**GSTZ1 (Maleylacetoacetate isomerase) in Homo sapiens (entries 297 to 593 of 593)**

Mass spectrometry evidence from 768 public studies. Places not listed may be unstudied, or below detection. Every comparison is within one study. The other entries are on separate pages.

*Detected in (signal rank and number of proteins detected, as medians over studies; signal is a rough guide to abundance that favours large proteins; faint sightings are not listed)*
- mature monocyte-derived dendritic cells (Homo sapiens with human herpesvirus 2) [rank 2600 of 3800 (1 study)]
- kidney tubules [rank 3000 of 5000 (1 study)]
- AML blasts [rank 3200 of 5800 (2 studies, 3100 to 3300)]
- A549-ACE2 cells [rank 3200 of 5700 (3 studies, 2800 to 3600)]
- GAMG cells [rank 3500 of 7000 (2 studies, 3400 to 3700)]
- HCT116 cells [rank 3400 of 6700 (19 studies, middle half 3000 to 3900)]
- hESC-derived organoids [rank 3600 of 7200 (1 study)]
- renal proximal tubular epithelial cells [rank 3700 of 7500 (1 study)]
- MCF10A cells [rank 3500 of 6800 (6 studies, 1700 to 4500)]
- synovial fibroblasts [rank 3300 of 6000 (1 study)]
- COR-L24 cells [rank 4000 of 8500 (1 study)]
- 293T cells [rank 3800 of 7600 (1 study)]
- renal proximal tubular epithelial cells (Homo sapiens with BK polyomavirus) [rank 3700 of 7500 (1 study)]
- DKFZ-BT66 cells [rank 3300 of 5700 (1 study)]
- PEO1 cells [rank 3400 of 6300 (1 study)]
- 293T cells (Homo sapiens with Severe acute respiratory syndrome coronavirus 2) [rank 3800 of 7600 (1 study)]
- H9 embryonic stem cells [rank 2900 of 4600 (1 study)]
- AsPC-1 cells [rank 3200 of 5300 (2 studies, 2700 to 3600)]
- OCI-AML3 cells [rank 3400 of 6000 (1 study)]
- colon mucosa [rank 2800 of 4200 (3 studies, 2000 to 2900)]
- medulloblastoma [rank 4000 of 8200 (1 study)]
- astrocytes (Homo sapiens with Human immunodeficiency virus 1 with Severe acute respiratory syndrome coronavirus 2) [rank 3300 of 5600 (1 study)]
- TEX cells [rank 3600 of 6800 (1 study)]
- pericytes (Homo sapiens with Severe acute respiratory syndrome coronavirus 2) [rank 3500 of 6500 (1 study)]
- cortical organoids [rank 3100 of 4900 (3 studies, 2900 to 4200)]
- rectal cancer [rank 2800 of 4000 (1 study)]
- U937 cells [rank 3800 of 7300 (1 study)]
- medulloblastoma tumor [rank 4000 of 8300 (1 study)]
- astrocytes (Homo sapiens with Severe acute respiratory syndrome coronavirus 2) [rank 3300 of 5600 (1 study)]
- patient-derived glioblastoma cells [rank 2800 of 4100 (1 study)]
- Caco-2 cells (Homo sapiens with Severe acute respiratory syndrome coronavirus 2) [rank 3100 of 4900 (2 studies, 2700 to 3500)]
- HFFF-TERT fibroblasts (Homo sapiens with Vaccinia virus) [rank 3400 of 5800 (1 study)]
- cervical squamous cell carcinoma cells [rank 3500 of 6300 (1 study)]
- embryoid bodies [rank 3800 of 7200 (1 study)]
- OECM-1 cells [rank 3600 of 6700 (1 study)]
- urinary bladder [rank 3000 of 4600 (1 study)]
- OPM-2 cells [rank 4000 of 8100 (1 study)]
- HAP1 cells [rank 3800 of 7100 (10 studies, middle half 3000 to 4300)]
- LX-2 cells [rank 3800 of 7300 (2 studies, 3400 to 4200)]
- skull bone marrow [rank 3000 of 4300 (1 study)]
- mesenchymal stem cells [rank 3700 of 6900 (2 studies, 3100 to 4400)]
- fibroblasts [rank 3500 of 6200 (2 studies, 3300 to 3800)]
- ovarian clear cell carcinoma cells [rank 3500 of 6100 (1 study)]
- MD55A3 cells [rank 4000 of 7700 (1 study)]
- pericytes (Homo sapiens with Human immunodeficiency virus 1 with Severe acute respiratory syndrome coronavirus 2) [rank 3700 of 6500 (1 study)]
- MAST109 cells [rank 4200 of 8700 (1 study)]
- osteosarcoma cells [rank 3800 of 7100 (1 study)]
- NIH:OVCAR-3 cells [rank 3200 of 4900 (1 study)]
- MEL202 R625G-DEG cells [rank 4100 of 7900 (1 study)]
- mesangial cells [rank 3800 of 6800 (1 study)]
- HPAC cells [rank 3600 of 6100 (1 study)]
- liver endothelial cells [rank 4200 of 8400 (1 study)]
- AMO-1 cells [rank 3300 of 5300 (1 study)]
- cerebral cortex [rank 3500 of 5600 (3 studies, 3100 to 3800)]
- SK-N-BE(2) cells (Homo sapiens with Human alphaherpesvirus 3) [rank 3500 of 5600 (1 study)]
- SK-OV-3 cells [rank 3200 of 4900 (1 study)]
- SKOV3-IP1 cells [rank 3700 of 6300 (1 study)]
- carotid atherosclerotic plaque [rank 3100 of 4400 (1 study)]
- MIA PaCa-2 cells [rank 3700 of 6400 (6 studies, 2400 to 4100)]
- SUM159PT cells [rank 3500 of 5600 (3 studies, 1200 to 4600)]
- ERα-CALUX cells [rank 3200 of 4700 (1 study)]
- OVCAR-8 cells [rank 3600 of 6000 (1 study)]
- JJN-3 cells [rank 4300 of 8400 (1 study)]
- RS4;11 cells [rank 3600 of 5800 (1 study)]
- NCI-H929 cells [rank 4300 of 8500 (1 study)]
- BT-20 cells [rank 3600 of 6000 (2 studies, 2000 to 5300)]
- T-REx-293 cells [rank 3900 of 7100 (2 studies, 3500 to 4400)]
- fibroblasts (Homo sapiens with human cytomegalovirus) [rank 3800 of 6600 (1 study)]
- Ewing sarcoma xenograft tumors (Homo sapiens with Mus musculus) [rank 3500 of 5600 (1 study)]
- Mast97 cells [rank 4400 of 8700 (1 study)]
- MOLM-13 cells [rank 3600 of 5800 (3 studies, 1700 to 3700)]
- SK-N-SH cells (Homo sapiens with Severe acute respiratory syndrome coronavirus 2) [rank 3200 of 4600 (1 study)]
- Huh7 cells [rank 4100 of 7500 (8 studies, middle half 2900 to 4900)]
- A549 cells (Homo sapiens with Human adenovirus C serotype 5) [rank 3600 of 5600 (1 study)]
- cultured breast cell line [rank 4000 of 6900 (1 study)]
- astrocytes [rank 3600 of 5600 (1 study)]
- OCI-AML2 cells [rank 3500 of 5200 (2 studies, 3000 to 4000)]
- T24 cells [rank 4200 of 7700 (2 studies, 3400 to 5100)]
- melanoma [rank 4100 of 7300 (3 studies, 2500 to 4900)]
- LPS141 cells [rank 4000 of 6600 (1 study)]
- KCNR cells [rank 4500 of 8700 (1 study)]
- K562 cells [rank 4100 of 6900 (10 studies, middle half 3600 to 4600)]
- skull [rank 3500 of 5100 (1 study)]
- SNU-423 cells [rank 4000 of 6600 (1 study)]
- 1BR3-hTERT cells [rank 4200 of 7400 (1 study)]
- ARPE-19 cells [rank 4500 of 8300 (1 study)]
- 1321N1 cells [rank 5100 of 11000 (1 study)]
- bone marrow mesenchymal stem cells [rank 4200 of 7100 (1 study)]
- metastatic pancreatic ductal adenocarcinoma tumor [rank 4100 of 7000 (1 study)]
- cultured cancer cells [rank 4500 of 8300 (1 study)]
- THP-1 macrophages [rank 3900 of 6300 (2 studies, 3400 to 4500)]
- foreskin fibroblasts [rank 4200 of 7200 (1 study)]
- Ishikawa cells [rank 4100 of 6800 (1 study)]
- NCI-H1568 cells [rank 4200 of 7200 (1 study)]
- endothelial colony forming cells [rank 4600 of 8300 (1 study)]
- SEM cells [rank 4500 of 8100 (1 study)]
- vertebra [rank 3800 of 5700 (1 study)]
- SK-MEL-28 cells [rank 5200 of 11000 (1 study)]
- SIG-M5 cells [rank 3900 of 5800 (1 study)]
- T-ALL cells [rank 4400 of 7500 (1 study)]
- dermal fibroblasts [rank 4300 of 7100 (2 studies, 3700 to 4800)]
- gastric cancer cell lines [rank 4400 of 7500 (1 study)]
- luminal progenitor cells [rank 3900 of 5800 (1 study)]
- synovial membrane [rank 4300 of 7000 (1 study)]
- HMy2.C1R cells [rank 4500 of 7700 (1 study)]
- ML-2 cells [rank 3900 of 5800 (1 study)]
- NALM-6 cells [rank 4700 of 8100 (1 study)]
- KYSE-270 cells [rank 4700 of 8300 (1 study)]
- THP-1 macrophages (Homo sapiens with Vaccinia virus) [rank 4400 of 7200 (1 study)]
- trophectoderm-like cells [rank 4900 of 8600 (1 study)]
- LP-1 cells [rank 4700 of 8100 (1 study)]
- umbilical vein endothelial cells [rank 4100 of 6200 (2 studies, 3800 to 4400)]
- pluripotent stem cells [rank 3900 of 5600 (1 study)]
- blood outgrowth endothelial cells [rank 4800 of 8300 (1 study)]
- HT-29 cells [rank 5000 of 9100 (3 studies, 3100 to 5200)]
- K029A cells [rank 4300 of 6600 (1 study)]
- exocrine pancreas parenchyma [rank 4100 of 5900 (1 study)]
- PSN1 cells [rank 5000 of 8900 (1 study)]
- osteoblasts [rank 4500 of 7100 (1 study)]
- hepatic stellate cells [rank 4300 of 6400 (1 study)]
- cancer cell lines [rank 4500 of 6900 (2 studies, 4400 to 4500)]
- GP2d cells [rank 4200 of 6200 (1 study)]
- Huh7 cells (Homo sapiens with Severe acute respiratory syndrome coronavirus 2) [rank 4700 of 7600 (1 study)]
- MM.1S cells [rank 4500 of 6800 (3 studies, 2900 to 4600)]
- A673 cells [rank 4300 of 6300 (1 study)]
- CD4+ T cells [rank 4800 of 7700 (2 studies, 4700 to 4900)]
- AGS cells [rank 4400 of 6400 (2 studies, 3500 to 5200)]
- aortic endothelial cells [rank 5100 of 8600 (1 study)]
- CD34+ hematopoietic stem/progenitor cells [rank 4600 of 7000 (1 study)]
- thoracic aorta [rank 4600 of 6800 (1 study)]
- kidney tubular epithelial cells [rank 5400 of 9200 (1 study)]
- kidney endothelial cells [rank 5200 of 8500 (1 study)]
- A375 cells [rank 5100 of 8100 (3 studies, 4100 to 5100)]
- lung endothelial cells [rank 5200 of 8500 (1 study)]
- RC-K8 cells [rank 5100 of 7800 (1 study)]
- cardiac endothelial cells [rank 5300 of 8400 (1 study)]
- lymphoma cell lines [rank 5500 of 9100 (1 study)]
- brain endothelial cells [rank 5400 of 8500 (1 study)]
- iPSC-derived retinal pigment epithelium [rank 5200 of 7600 (1 study)]
- A-498 cells [rank 5100 of 7400 (1 study)]
- D283 Med cells [rank 5900 of 9600 (1 study)]
- HFFF-TERT fibroblasts (Homo sapiens with Human betaherpesvirus 5) [rank 5400 of 7800 (1 study)]
- SNU-C5 cells [rank 5500 of 8000 (1 study)]
- SNU-C5 cells (Homo sapiens with Escherichia coli) [rank 6000 of 9100 (1 study)]

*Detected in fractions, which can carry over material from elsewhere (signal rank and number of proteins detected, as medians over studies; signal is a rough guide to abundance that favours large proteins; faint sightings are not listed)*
- 16HBE14o- cells, microvesicles [rank 160 of 3800 (1 study)]
- liver, mitochondria [rank 110 of 520 (1 study)]
- U2OS cells, mitochondrial membranes [rank 280 of 3600 (1 study)]
- liver, RIPA-soluble fraction [rank 270 of 2200 (1 study)]
- primary hepatocytes, culture medium [rank 180 of 870 (1 study)]
- liver, S9 fraction [rank 220 of 850 (1 study)]
- brain white matter, myelin [rank 560 of 4600 (1 study)]
- blood, depleted of abundant proteins [rank 300 of 1100 (1 study)]
- 16HBE14o- cells, microvesicles (Homo sapiens with Mycobacteroides abscessus) [rank 670 of 4500 (1 study)]
- seminal plasma, extracellular vesicles [rank 590 of 2200 (1 study)]
- U2OS cells, mitochondria-enriched membranes [rank 780 of 3900 (1 study)]
- U2OS cells, mitochondria [rank 600 of 2100 (1 study)]
- HEK293T cells, mitochondria [rank 740 of 2800 (1 study)]
- SH-SY5Y cells, mitochondria [rank 840 of 3000 (1 study)]
- HEK293F cells, cytoplasm [rank 1200 of 5700 (1 study)]
- liver, low-speed pellet [rank 1000 of 3600 (1 study)]
- LS1034 cells, culture medium [rank 1400 of 5700 (1 study)]
- MDA-MB-231 cells, membranes [rank 1300 of 4300 (1 study)]
- retina, lysis buffer extract [rank 1300 of 4400 (1 study)]
- engineered vascular tissue, soluble extract [rank 2100 of 8100 (1 study)]
- engineered vascular tissue, ECM-enriched extract (guanidine) [rank 2100 of 7800 (1 study)]

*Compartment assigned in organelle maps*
- cytosol, including cytoskeleton [HCC827 cells, MCF7 cells, NCI-H322 cells, U251 cells]
- mitochondrion (UniProt gives cytoplasm) [HEK293 cells, A549 cells]

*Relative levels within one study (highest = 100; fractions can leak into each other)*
- biliary tract cancer cell lines 100, prostate cancer cell lines 94, soft tissue cancer cell lines 81, large intestine cancer cell lines 70, down to urinary tract cancer cells 35
- MCF7 cells 100, LCC2 cells 70, SK-BR-3 cells 59, HCC70 cells 55, down to BT-549 cells 26
- MCF7 cells 100, T47D cells 98, MDA-MB-157 cells 97, HCC1419 cells 72, down to SUM149PT cells 42
- MDA-MB-231 cells 100, MDA-MB-453 cells 80, SUM185PE cells 76, HCC1937 cells 58, down to BT-549 cells 37
- hepatocytes 100, Kupffer cells 7, hepatic stellate cells 2, liver sinusoidal endothelial cells 1
- MM1 cells 100, MV4-11 cells 79, OCI-AML3 cells 67, RS4;11 cells 56, down to SKM-1 cells 13
- NALM-16 cells 100, TANOUE cells 75, MN-60 cells 64, SEM cells 61, down to SUP-B15 cells 23
- COR-L24 cells 100, TT cells 97, KYSE-270 cells 50, SU.86.86 cells 25
- embryonic stem cells 100, 2102Ep cells 18
- SK-N-AS cells 100, Jurkat cells 80, HEK293T cells 77, CAL-33 cells 50
- U2OS cells 100, HEK293T cells 45, HCT116 cells 28, RPE1 cells 23
- HepG2 cells 100, PLC/PRF/5 cells 62, HuH-6 cells 53, SNU-182 cells 53, down to HLE cells 18
- MCF7 cells 100, A431 cells 65, NCI-H2030 cells 57, NCI-H1975 cells 44, down to SK-MEL-147 cells 5
- Panc 10.05 cells 100, AsPC-1 cells 71, HPAC cells 66, MIA PaCa-2 cells 35, down to PANC-1 cells 9
- HepG2 cells 100, PLC/PRF/5 cells 61, Huh-6 cells 53, SNU-182 cells 52, down to PH5CM-LTb1 cells 13
- NCI-H1437 cells culture medium 100, NCI-H1975 cells culture medium 86, NCI-H23 cells culture medium 45
- fractions of neural stem cells: cytosol 100, whole 91, nucleus 38
- fractions of MDA-MB-231 cells: motile vesicles 100, blebbisomes 55, large extracellular vesicles 48, small extracellular vesicles 45

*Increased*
- 6 Gy irradiation (48 h) vs untreated, in PBRM1 knockout cells [human 1BR3-hTERT immortalized fibroblasts]: 1.5x (n=2)
- 22Rv1 prostate cancer cells vs benign RWPE-1 cells, both in MEM [human 22Rv1 prostate cancer cells vs human RWPE-1 benign prostate epithelial cells]: 2x (n=3)
- RTCB knockout vs non-targeting control, both pre-treated with interferon alpha [human A549 lung adenocarcinoma cells pre-treated with interferon alpha]: quantified only in RTCB KO (n=4)
- bleomycin (60 ug/mL, 72 h) vs DMSO control [human A549 lung adenocarcinoma cells]: 1.8x (n=5)
- 1% O2 vs 20% O2 for 7 days [primary human coronary artery endothelial cells cultured for 7 days]: 1.9x (n=5)
- 30 days of differentiation vs undifferentiated stem cells [human neocortex-derived neuroepithelial stem cell cultures]: 2.7x (n=3)
- 60 days of differentiation vs undifferentiated stem cells [human neocortex-derived neuroepithelial stem cell cultures]: 2.7x (n=3)
- 90 days of differentiation vs undifferentiated stem cells [human neocortex-derived neuroepithelial stem cell cultures]: 2.2x (n=3)
- 120 days of differentiation vs undifferentiated stem cells [human neocortex-derived neuroepithelial stem cell cultures]: 2.8x (n=2)
- rosiglitazone vs solvent control [adipocytes differentiated in culture from stromal vascular fraction cells of human subcutaneous adipose tissue]: 3.6x (n=7)
- embryoid body differentiation vs undifferentiated stem cells [embryoid bodies differentiated from human HS980 embryonic stem cells vs human HS980 embryonic stem cells]: 1.4x (n=3)
- Barrett's esophagus vs normal esophagus [esophageal biopsies from humans]: 2.4x (n=5)
- doxycycline-induced EWSR1-FLI1 knockdown vs untreated [human EW-1 Ewing sarcoma cells with doxycycline-inducible EWSR1-FLI1 shRNA]: 1.8x (n=3)
- doxycycline-induced EWSR1-FLI1 knockdown vs untreated [human EW-7 Ewing sarcoma cells with doxycycline-inducible EWSR1-FLI1 shRNA]: 1.7x (n=3)
- YRDC knockdown vs control knockdown, both in high threonine medium [human GSC456 glioblastoma stem cells]: 1.4x (n=4)
- TM9SF2 knockdown vs non-targeting shRNA control [human H460 lung cancer cells]: 1.5x (n=3)
- E326K GCase overexpression vs empty vector [human Flp-In T-REx HEK293 cells inducibly expressing V5-FLAG-tagged GCase or empty vector]: 2.1x (n=2)
- YME1L siRNA vs control siRNA, in Tim8b knockout [mitochondria isolated from human HEK293 cells]: 2.2x (n=3)
- SDHA knockout vs control [human HEK293 cells]: 1.7x (n=3)
- day 12 of HC3X differentiation vs day 0 undifferentiated [human induced pluripotent stem cells undergoing hepatogenic differentiation]: 1.9x (n=4)
- day 20 of HC3X differentiation vs day 0 undifferentiated [human induced pluripotent stem cells undergoing hepatogenic differentiation]: 2.6x (n=4)
- PSTK knockout vs wild type, both treated with BSO [human HT-1080 cells]: 1.8x (n=5)
- PHD2 and GSTP1 double knockout vs control [human HT29 colorectal cancer cells]: 1.7x (n=3)
- day 7 vs day 0 of differentiation [human imBMEP-A immortalized bone marrow erythroid progenitor cells]: 3.5x (n=8)
- replicative senescent vs proliferative, both ATP-supplemented [NP-40-insoluble fraction of human IMR90 lung fibroblasts]: 1.9x (n=4)
- Inflachromene (5 days) vs untreated [proliferative early-passage human IMR90 lung fibroblasts]: 2.2x (n=3)
- serum starvation (0.01% FBS, 1 day) vs complete medium [proliferative early-passage human IMR90 lung fibroblasts]: 2.3x (n=3)
- day 1 vs day 0 of neuronal differentiation [H9 human embryonic stem cells differentiating into induced neurons by NGN2 induction]: 1.3x (n=2)
- day 2 vs day 0 of neuronal differentiation [H9 human embryonic stem cells differentiating into induced neurons by NGN2 induction]: 1.9x (n=2)
- day 4 vs day 0 of neuronal differentiation [H9 human embryonic stem cells differentiating into induced neurons by NGN2 induction]: 2.9x (n=2)
- day 6 vs day 0 of neuronal differentiation [H9 human embryonic stem cells differentiating into induced neurons by NGN2 induction]: 2.7x (n=2); this study has 3 more such comparisons
- day 7 of neuronal induction vs undifferentiated iPSCs [human iPSC-derived cells carrying doxycycline-inducible NGN2, cultured feeder-free]: 2.1x (n=3)
- day 14 of neuronal induction vs undifferentiated iPSCs [human iPSC-derived cells carrying doxycycline-inducible NGN2, cultured feeder-free]: 2.2x (n=3)
- iPSC 201B7 vs parental dermal fibroblasts [human induced pluripotent stem cells 201B7 vs human dermal fibroblasts HDF1388 in culture]: 2.8x (n=3)
- day 60 vs day 5 of maturation, wild type [human iPSC-derived cardiomyocytes]: 1.7x (n=3)
- day 3 of neuronal differentiation vs undifferentiated iPSCs [human KOLF2.1J iPSCs differentiated into neurons in culture]: 1.6x (n=5)
- day 7 of neuronal differentiation vs undifferentiated iPSCs [human KOLF2.1J iPSCs differentiated into neurons in culture]: 1.5x (n=5)
- day 10 of neuronal differentiation vs undifferentiated iPSCs [human KOLF2.1J iPSCs differentiated into neurons in culture]: 1.7x (n=5)
- day 14 of neuronal differentiation vs undifferentiated iPSCs [human KOLF2.1J iPSCs differentiated into neurons in culture]: 1.7x (n=5); this study has 2 more such comparisons
- chromophobe renal cell carcinoma tumour vs adjacent healthy kidney tissue [adjacent non-tumour kidney tissue from patients with chromophobe renal cell carcinoma]: 3x (n=10)
- differentiation day 3 (72 h) vs proliferating myoblasts (day -1) [immortalized human KM155C25 skeletal muscle satellite cells]: 1.5x (n=3)
- differentiation day 4 (96 h) vs proliferating myoblasts (day -1) [immortalized human KM155C25 skeletal muscle satellite cells]: 1.6x (n=3)
- apalutamide-resistant vs parental [human LNCaP prostate cancer cells grown as 3D organoids in matrix]: 1.6x (n=4)
- LNCaP prostate cancer cells vs benign RWPE-1 cells, both in MEM [human LNCaP prostate cancer cells vs human RWPE-1 benign prostate epithelial cells]: 4.2x (n=3)
- 10 nM R1881 vs ethanol vehicle [human LNCaP cells grown in charcoal-stripped serum medium]: 1.6x (n=3)
- day 15 of differentiation vs day 0, wild type [human LUHMES cells differentiated towards neurons in culture]: 4.5x (n=3)
- long-term estrogen deprivation vs parental regular medium [human MCF7 breast cancer cells]: 1.5x (n=3)
- palbociclib (7 days) vs DMSO, in serum-containing medium [human MDA-MB-231 breast cancer cells]: 1.5x (n=2)
- palbociclib (7 days) vs DMSO, serum-free medium for the last 24 h [human MDA-MB-231 breast cancer cells]: 1.4x (n=3)
- radioresistant vs parental (radiosensitive) [human MDA-MB-231 triple-negative breast cancer cells]: 3.2x (n=3)
- E14 (1 µM, 18 h) vs DMSO [human MM.1S multiple myeloma cells]: 2.8x (n=4)
- day 10 vs day 1 of differentiation, with IGF1 [primary human myotubes differentiated in culture from skeletal muscle myoblasts in serum-free medium]: 1.6x (n=4)
- ALKAL2 with lorlatinib vs ALKAL2 alone, 24 h [human NB1 neuroblastoma cells]: 1.3x (n=2)
- IFN-γ (48 h) vs no IFN-γ, both with PTP4A1 siRNA [human NCI-H1944 lung adenocarcinoma cells]: 1.3x (n=3)
- RMC-7977 (168 h) vs DMSO [human PANC-1 pancreatic cancer cells]: 1.9x (n=3)
- day 3 vs day 0 of neuronal induction, 2D culture [human ReNcell neural stem cells differentiated into neurons]: 1.5x (n=2)
- day 8 vs day 0 of neuronal induction, 2D culture [human ReNcell neural stem cells differentiated into neurons]: 1.9x (n=2)
- day 18 vs day 0 of neuronal induction, 2D culture [human ReNcell neural stem cells differentiated into neurons]: 2.1x (n=2)
- palbociclib alone (enlarged) vs palbociclib plus Torin1 for 6 days [human RPE1 cells arrested in G1 with palbociclib]: 1.3x (n=3)
- differentiated vs undifferentiated, wild type [human SH-SY5Y neuroblastoma cells]: 1.7x (n=3)
- retinoic acid in 10% FBS for 6 days vs undifferentiated [human SH-SY5Y neuroblastoma cells]: 1.7x (n=3)
- retinoic acid then retinoic acid plus TPA in 10% FBS for 6 days vs undifferentiated [human SH-SY5Y neuroblastoma cells]: 1.7x (n=3)
- retinoic acid in 3% FBS for 6 days vs undifferentiated [human SH-SY5Y neuroblastoma cells]: 1.7x (n=3)
- retinoic acid then retinoic acid plus TPA in 3% FBS for 6 days vs undifferentiated [human SH-SY5Y neuroblastoma cells]: 1.6x (n=3)
- differentiation for 10 days vs undifferentiated, wild type [human SH-SY5Y neuroblastoma cells]: 1.9x (n=3)
- CDS2 knockout vs control sgRNA [human SK-MEL-2 melanoma cells]: 1.5x (n=4)
- early-onset Alzheimer's disease vs age-matched cognitively unimpaired younger controls [post-mortem middle temporal lobe grey matter from human donors]: 1.7x (n=11)
- PMA-differentiated M0 macrophages vs undifferentiated THP-1 monocytes [PMA-differentiated human THP-1 macrophages vs human THP-1 cells]: 2.1x (n=3)
- 2% DMSO vs N2B27 medium without DMSO [human naive pluripotent stem cells differentiated in 2D culture toward trophectoderm]: 1.8x
- TA shRNA knockdown vs wild type (10 days) [human WaGa Merkel cell carcinoma cells]: 1.6x (n=3)
- etoposide-resistant WERI-ETOR vs parental WERI-RB1 [human WERI-RB1 retinoblastoma cells]: 1.9x (n=5)

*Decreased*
- long-term zinc treatment vs untreated [human 22Rv1 prostate cancer cells]: 1.8x (n=3)
- ITM2B knockdown vs control [migrasomes purified from human 786-O renal carcinoma cells]: 1.5x (n=3)
- 3D culture vs 2D culture [human C3A hepatocellular carcinoma cells]: 1.7x (n=3)
- day 25 vs day 0 of differentiation [human cerebral organoids derived from stem cells]: 1.6x (n=4)
- colorectal cancer tumor vs adjacent normal tissue [colon tissue from colorectal cancer patients]: 1.5x (n=45)
- colorectal cancer vs adenoma [colorectal carcinoma tissue vs colorectal adenoma tissue]: 1.6x (n=30)
- STIL vs FOXJ1-negative epithelium [laser-microdissected epithelial cells from human fallopian tube lesions and high-grade serous carcinoma]: 1.7x (n=8)
- ATP5MG-tFT vs ILE-Deg-tFT expression [human HEK293 Flp-In T-REx cells]: 1.8x (n=4)
- day 11 of differentiation vs day 0 iPSCs [human Ff-I01 iPSCs differentiated into hepatocyte-like cells in 2D culture]: 1.5x (n=3)
- hepatocellular carcinoma tumor vs adjacent non-tumor tissue [liver tissue from patients with hepatocellular carcinoma]: 10x (n=124)
- hepatocellular carcinoma tumor vs matched adjacent non-tumor tissue [liver tissue of hepatocellular carcinoma patients]: 6.6x (n=8)
- lymphocyte-rich hepatocellular carcinoma vs adjacent normal tissue [formalin-fixed paraffin-embedded liver tissue from patients with hepatocellular carcinoma]: 3x (n=13)
- hepatocellular carcinoma tumor vs adjacent non-tumorous liver [immune cell-depleted cell pellets (tumor, hepatocyte and stromal cells) from liver tissue of patients with hepatocellular carcinoma]: 5.1x (n=29)
- severe alcohol-related hepatitis vs healthy liver [RIPA-soluble protein fraction of human liver tissue]: 10x (n=11)
- alcohol-related cirrhosis vs healthy liver [RIPA-soluble protein fraction of human liver tissue]: 3.5x (n=11)
- severe alcohol-related hepatitis vs alcohol-related cirrhosis [RIPA-soluble protein fraction of human liver tissue]: 2.6x (n=12)
- TR-57 (150 nM, 48 h) vs DMSO vehicle [human MDA-MB-231 triple-negative breast cancer cells]: 1.6x (n=11)
- DNMT3L knockout vs wild type [chromatin-enriched fraction of human H9 naive pluripotent stem cells]: 3.1x (n=3)
- TGF-beta (24 h) vs unstimulated [human NCI-H1975 lung carcinoma cells]: 1.6x (n=3)
- pancreatoblastoma vs normal [formalin-fixed paraffin-embedded pancreas tissue from people]: 2.1x (n=9)
- 48 h after enzymatic dissociation vs undissociated monolayer [human induced pluripotent stem cell-derived retinal pigment epithelium monolayers]: 1.4x (n=3)
- temozolomide for 6 days vs untreated [human U251 glioblastoma cells under continuous temozolomide treatment]: 1.7x (n=5)
- temozolomide for 10 days vs untreated [human U251 glioblastoma cells under continuous temozolomide treatment]: 1.6x (n=5)

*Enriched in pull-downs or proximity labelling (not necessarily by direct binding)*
- TLR7 probe vs IgG control [streptavidin pull-downs of cell-surface proximity-labelled human MEL562 melanoma cells]: quantified only in TLR7 probe (n=3)

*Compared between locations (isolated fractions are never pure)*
- primary adipocytes vs stromal vascular fraction [Homo sapiens]: 1.7x higher (n=7)
- membrane/organelle fraction vs cytosol, resting cells [Homo sapiens CD4+ T cells]: 2.9x higher (n=3)
- embryonic stem cells vs foreskin fibroblasts [Homo sapiens]: quantified only in hESCs (n=3)
- nuclear fraction vs cytoplasmic fraction [Homo sapiens HEK293F cells]: 6.2x lower (n=4)
- hepatic stellate cells vs hepatocytes [Homo sapiens]: 48x lower (n=3)
- HepG2 cells vs PH5CH hepatocytes [Homo sapiens]: 2.7x higher (n=3)
- HLE cells vs PH5CH hepatocytes [Homo sapiens]: 2.1x lower (n=3)
- hiPS cells vs HEK293 cells, both carrying inducible KRAB-dCas9 [Homo sapiens]: 2x higher (n=3)
- neurites vs somata, wild-type ZNF804A [Homo sapiens iPSC-derived cortical neurons]: 1.7x lower (n=5)
- KURAMOCHI vs OVSAHO cells [Homo sapiens]: 2.5x higher (n=6)
- KURAMOCHI vs NIHOVCAR3 cells [Homo sapiens]: 1.7x higher (n=6)
- liver sinusoidal endothelial cells vs hepatocytes [Homo sapiens]: 120x lower (n=3)
- MoVes vs small EVs [extracellular vesicles from human MDA-MB-231 breast cancer cells]: 2.3x higher (n=3)
- nucleus vs whole cell input [human neural stem cells]: 2.4x lower (n=4)
- nucleus vs cytosol [human neural stem cells]: 2.6x lower (n=4)
- PC3 vs 22RV1 cells, both vehicle controls in full medium [Homo sapiens]: quantified only in 22RV1 control (n=2)
- whole adipose tissue vs stromal vascular fraction [Homo sapiens]: 1.8x higher (n=7)